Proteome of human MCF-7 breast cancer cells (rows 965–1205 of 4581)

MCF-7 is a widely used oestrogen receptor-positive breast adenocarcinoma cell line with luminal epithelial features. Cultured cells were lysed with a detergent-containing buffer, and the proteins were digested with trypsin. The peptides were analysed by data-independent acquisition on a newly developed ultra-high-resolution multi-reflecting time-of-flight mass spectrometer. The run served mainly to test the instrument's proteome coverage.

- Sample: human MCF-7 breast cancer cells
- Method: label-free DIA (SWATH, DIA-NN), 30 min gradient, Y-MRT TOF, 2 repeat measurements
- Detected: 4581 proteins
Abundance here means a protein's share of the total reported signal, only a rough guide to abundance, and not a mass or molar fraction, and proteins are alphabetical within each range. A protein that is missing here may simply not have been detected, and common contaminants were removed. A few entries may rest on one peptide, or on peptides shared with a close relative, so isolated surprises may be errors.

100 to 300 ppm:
ABCE1 (ATP-binding cassette sub-family E member 1); ACADM (Medium-chain specific acyl-CoA dehydrogenase, mitochondrial); ADI1 (Acireductone dioxygenase); ADK (Adenosine kinase); AFG3L2 (Mitochondrial inner membrane m-AAA protease component AFG3L2); AK4 (Adenylate kinase 4, mitochondrial); AKR7A2 (Aflatoxin B1 aldehyde reductase member 2); ALYREF (THO complex subunit 4); ANXA11 (Annexin A11); AP1G1 (AP-1 complex subunit gamma-1); AP3B1 (AP-3 complex subunit beta-1); APEH (Acylamino-acid-releasing enzyme); ARF6 (ADP-ribosylation factor 6); ARHGAP1 (Rho GTPase-activating protein 1); ARL2 (ADP-ribosylation factor-like protein 2).
ARL6IP5 (PRA1 family protein 3); ATP6V1A (V-type proton ATPase catalytic subunit A); ATP6V1E1 (V-type proton ATPase subunit E 1); BAG3 (BAG family molecular chaperone regulator 3); BCAT2 (Branched-chain-amino-acid aminotransferase, mitochondrial); BCL7C (B-cell CLL/lymphoma 7 protein family member C); BTF3 (Transcription factor BTF3); C10orf67 (Uncharacterized protein C10orf67, mitochondrial); CARHSP1 (Calcium-regulated heat-stable protein 1); CCDC124 (Coiled-coil domain-containing protein 124); CD9 (CD9 antigen); CDC5L (Cell division cycle 5-like protein); CDIPT (CDP-diacylglycerol--inositol 3-phosphatidyltransferase); CDK2 (Cyclin-dependent kinase 2); CDK2AP1 (Cyclin-dependent kinase 2-associated protein 1).
CDV3 (Protein CDV3 homolog); CEPT1 (Choline/ethanolaminephosphotransferase 1); CHCHD2 (Coiled-coil-helix-coiled-coil-helix domain-containing protein 2); CHLSN (Protein cholesin); CLDN3 (Claudin-3); CLNS1A (Methylosome subunit pICln); CLPTM1 (Putative lipid scramblase CLPTM1); CLTA (Clathrin light chain A); CNDP2 (Cytosolic non-specific dipeptidase); COPG2 (Coatomer subunit gamma-2); CPSF6 (Cleavage and polyadenylation specificity factor subunit 6); CPSF7 (Cleavage and polyadenylation specificity factor subunit 7); CRK (Adapter molecule crk); CRKL (Crk-like protein); CSNK1A1 (Casein kinase I isoform alpha).
CTBP2 (C-terminal-binding protein 2); CTNND1 (Catenin delta-1); CTPS1 (CTP synthase 1); CYB5R3 (NADH-cytochrome b5 reductase 3); CYCS (Cytochrome c); DAZAP1 (DAZ-associated protein 1); DBI (Acyl-CoA-binding protein); DCTN2 (Dynactin subunit 2); DDX18 (ATP-dependent RNA helicase DDX18); DDX19A (ATP-dependent RNA helicase DDX19A); DDX23 (Probable ATP-dependent RNA helicase DDX23); DDX27 (Probable ATP-dependent RNA helicase DDX27); DDX42 (ATP-dependent RNA helicase DDX42); DHODH (Dihydroorotate dehydrogenase (quinone), mitochondrial); DIAPH1 (Protein diaphanous homolog 1).
DLAT (Dihydrolipoyllysine-residue acetyltransferase component of pyruvate dehydrogenase complex, mitochondrial); DNAJA3 (DnaJ homolog subfamily A member 3, mitochondrial); DNAJB1 (DnaJ homolog subfamily B member 1); DNAJB11 (DnaJ homolog subfamily B member 11); DPYSL2 (Dihydropyrimidinase-related protein 2); DRAP1 (Dr1-associated corepressor); DRG1 (Developmentally-regulated GTP-binding protein 1); DSP (Desmoplakin); DYNLL1 (Dynein light chain 1, cytoplasmic); EBNA1BP2 (Probable rRNA-processing protein EBP2); EIF3G (Eukaryotic translation initiation factor 3 subunit G); EIF3H (Eukaryotic translation initiation factor 3 subunit H); EIF3I (Eukaryotic translation initiation factor 3 subunit I); EIF3M (Eukaryotic translation initiation factor 3 subunit M); EIF4G2 (Eukaryotic translation initiation factor 4 gamma 2).
EMD (Emerin); ERLIN2 (Erlin-2); FARSA (Phenylalanine--tRNA ligase alpha subunit); FKBP9 (Peptidyl-prolyl cis-trans isomerase FKBP9); FOXRED1 (FAD-dependent oxidoreductase domain-containing protein 1); FSCN1 (Fascin); GALK1 (Galactokinase); GAR1 (H/ACA ribonucleoprotein complex subunit 1); GFPT1 (Glutamine--fructose-6-phosphate aminotransferase [isomerizing] 1); GFUS (GDP-L-fucose synthase); GGCT (Gamma-glutamylcyclotransferase); GGH (Gamma-glutamyl hydrolase); GMFB (Glia maturation factor beta); GNL3 (Guanine nucleotide-binding protein-like 3); GNPDA1 (Glucosamine-6-phosphate deaminase 1).
GSPT1 (Eukaryotic peptide chain release factor GTP-binding subunit ERF3A); HDAC2 (Histone deacetylase 2); HDHD5 (Haloacid dehalogenase-like hydrolase domain-containing 5); HDLBP (Vigilin); HK2 (Hexokinase-2); HPDL (4-hydroxyphenylpyruvate dioxygenase-like protein); IDH3A (Isocitrate dehydrogenase [NAD] subunit alpha, mitochondrial); ILVBL (2-hydroxyacyl-CoA lyase 2); ITGA2 (Integrin alpha-2); ITGB1 (Integrin beta-1); JUP (Junction plakoglobin); KGD4 (Alpha-ketoglutarate dehydrogenase component 4); KPNA2 (Importin subunit alpha-1); LETM1 (Mitochondrial proton/calcium exchanger protein); LMAN1 (Protein ERGIC-53).
LONP1 (Lon protease homolog, mitochondrial); LSM3 (U6 snRNA-associated Sm-like protein LSm3); M6PR (Cation-dependent mannose-6-phosphate receptor); MAGOH/MAGOHB (Protein mago nashi homolog); MBNL1 (Muscleblind-like protein 1); MMUT (Methylmalonyl-CoA mutase, mitochondrial); MOB1B/MOB1A (MOB kinase activator 1B); MRPL19 (Large ribosomal subunit protein bL19m); MRPL23 (Large ribosomal subunit protein uL23m); MRPL37 (Large ribosomal subunit protein mL37); MRPL38 (Large ribosomal subunit protein mL38); MRPL58 (Large ribosomal subunit protein mL62); MRPS28 (Small ribosomal subunit protein bS1m); MRPS9 (Small ribosomal subunit protein uS9m); MSH3 (DNA mismatch repair protein Msh3).
MSH6 (DNA mismatch repair protein Msh6); MTDH (Protein LYRIC); MTHFD1L (Monofunctional C1-tetrahydrofolate synthase, mitochondrial); MYBBP1A (Myb-binding protein 1A); MYDGF (Myeloid-derived growth factor); NAP1L4 (Nucleosome assembly protein 1-like 4); NAPA (Alpha-soluble NSF attachment protein); NCAPD2 (Condensin complex subunit 1); NCBP1 (Nuclear cap-binding protein subunit 1); NDRG3 (Protein NDRG3); NDUFA13 (NADH dehydrogenase [ubiquinone] 1 alpha subcomplex subunit 13); NDUFA2 (NADH dehydrogenase [ubiquinone] 1 alpha subcomplex subunit 2); NDUFA5 (NADH dehydrogenase [ubiquinone] 1 alpha subcomplex subunit 5); NDUFB8 (NADH dehydrogenase [ubiquinone] 1 beta subcomplex subunit 8, mitochondrial); NDUFS2 (NADH dehydrogenase [ubiquinone] iron-sulfur protein 2, mitochondrial).
NDUFS3 (NADH dehydrogenase [ubiquinone] iron-sulfur protein 3, mitochondrial); NDUFS7 (NADH dehydrogenase [ubiquinone] iron-sulfur protein 7, mitochondrial); NLN (Neurolysin, mitochondrial); NOP56 (Nucleolar protein 56); NUDCD2 (NudC domain-containing protein 2); NUP62 (Nuclear pore glycoprotein p62); OPA1 (Dynamin-like GTPase OPA1, mitochondrial); PABPC4 (Polyadenylate-binding protein 4); PARD6B (Partitioning defective 6 homolog beta); PCBD1 (Pterin-4-alpha-carbinolamine dehydratase); PDCD5 (Programmed cell death protein 5); PDCD6 (Programmed cell death protein 6); PFDN4 (Prefoldin subunit 4); PFKM (ATP-dependent 6-phosphofructokinase, muscle type); PIR (Pirin).
PLEKHF1 (Pleckstrin homology domain-containing family F member 1); PNP (Purine nucleoside phosphorylase); POLR2E (DNA-directed RNA polymerases I, II, and III subunit RPABC1); POLR2L (DNA-directed RNA polymerases I, II, and III subunit RPABC5); PPAT (Amidophosphoribosyltransferase); PPIL3 (Peptidyl-prolyl cis-trans isomerase-like 3); PPM1G (Protein phosphatase 1G); PPP1CB (Serine/threonine-protein phosphatase PP1-beta catalytic subunit); PPP2R5D (Serine/threonine-protein phosphatase 2A 56 kDa regulatory subunit delta isoform); PRKAG1 (5'-AMP-activated protein kinase subunit gamma-1); PRPF3 (U4/U6 small nuclear ribonucleoprotein Prp3); PRPF40A (Pre-mRNA-processing factor 40 homolog A); PSMD9 (26S proteasome non-ATPase regulatory subunit 9); PTGES2 (Prostaglandin E synthase 2); PYGB (Glycogen phosphorylase, brain form).
QNG1 (Queuosine 5'-phosphate N-glycosylase/hydrolase); RABL6 (Rab-like protein 6); RANGAP1 (Ran GTPase-activating protein 1); RAP1BL/RAP1B (Ras-related protein Rap-1b-like protein); RAVER1 (Ribonucleoprotein PTB-binding 1); RBBP4 (Histone-binding protein RBBP4); RBM39 (RNA-binding protein 39); RECQL (ATP-dependent DNA helicase Q1); RFC2 (Replication factor C subunit 2); RFC4 (Replication factor C subunit 4); RFC5 (Replication factor C subunit 5); RHOA (Transforming protein RhoA); RPA1 (Replication protein A 70 kDa DNA-binding subunit); RPL34 (Large ribosomal subunit protein eL34); SAE1 (SUMO-activating enzyme subunit 1).
SAMM50 (Sorting and assembly machinery component 50 homolog); SCAF8 (SR-related and CTD-associated factor 8); SCP2 (Sterol carrier protein 2); SDHB (Succinate dehydrogenase [ubiquinone] iron-sulfur subunit, mitochondrial); SEC13 (Protein SEC13 homolog); SEC16A (Protein transport protein Sec16A); SEC23B (Protein transport protein Sec23B); SEC24C (Protein transport protein Sec24C); SEC31A (Protein transport protein Sec31A); SEC61B (Protein transport protein Sec61 subunit beta); SEPTIN2 (Septin-2); SHTN1 (Shootin-1); SLC25A13 (Electrogenic aspartate/glutamate antiporter SLC25A13, mitochondrial); SLC25A4 (ADP/ATP translocase 1); SNRPB2 (U2 small nuclear ribonucleoprotein B'').
SNW1 (SNW domain-containing protein 1); SNX27 (Sorting nexin-27); SPPL2A (Signal peptide peptidase-like 2A); SPTBN1 (Spectrin beta chain, non-erythrocytic 1); SRP68 (Signal recognition particle subunit SRP68); SRP72 (Signal recognition particle subunit SRP72); SRSF11 (Serine/arginine-rich splicing factor 11); SSBP1 (Single-stranded DNA-binding protein, mitochondrial); STAT1 (Signal transducer and activator of transcription 1-alpha/beta); STAU1 (Double-stranded RNA-binding protein Staufen homolog 1); STT3B (Dolichyl-diphosphooligosaccharide--protein glycosyltransferase subunit STT3B); SUCLG2 (Succinate--CoA ligase [GDP-forming] subunit beta, mitochondrial); SULT1A1 (Sulfotransferase 1A1); SULT2B1 (Sulfotransferase 2B1); TCEA1 (Transcription elongation factor A protein 1).
TCERG1 (Transcription elongation regulator 1); THOC3 (THO complex subunit 3); THRAP3 (Thyroid hormone receptor-associated protein 3); TLN1 (Talin-1); TM9SF3 (Transmembrane 9 superfamily member 3); TNPO2 (Transportin-2); TOMM34 (Mitochondrial import receptor subunit TOM34); TOMM70 (Mitochondrial import receptor subunit TOM70); TPR (Nucleoprotein TPR); TRIP13 (Pachytene checkpoint protein 2 homolog); TRMT10C (tRNA methyltransferase 10 homolog C); TRMT112 (Multifunctional methyltransferase subunit TRM112-like protein); TSFM (Elongation factor Ts, mitochondrial); TSN (Translin); TST (Thiosulfate sulfurtransferase).
TTC1 (Tetratricopeptide repeat protein 1); TUBG1 (Tubulin gamma-1 chain); TXNDC5 (Thioredoxin domain-containing protein 5); TXNRD1 (Thioredoxin reductase 1, cytoplasmic); UBE2D1/UBE2D4 (Ubiquitin-conjugating enzyme E2 D1); UBE2T (Ubiquitin-conjugating enzyme E2 T); UBTF (Nucleolar transcription factor 1); UCHL5 (Ubiquitin carboxyl-terminal hydrolase isozyme L5); UGGT1 (UDP-glucose:glycoprotein glucosyltransferase 1); UGP2 (UTP--glucose-1-phosphate uridylyltransferase); USP7 (Ubiquitin carboxyl-terminal hydrolase 7); VPS26A (Vacuolar protein sorting-associated protein 26A); VPS35 (Vacuolar protein sorting-associated protein 35); WDR43 (WD repeat-containing protein 43); WRNIP1 (ATPase WRNIP1).
XRN2 (5'-3' exoribonuclease 2).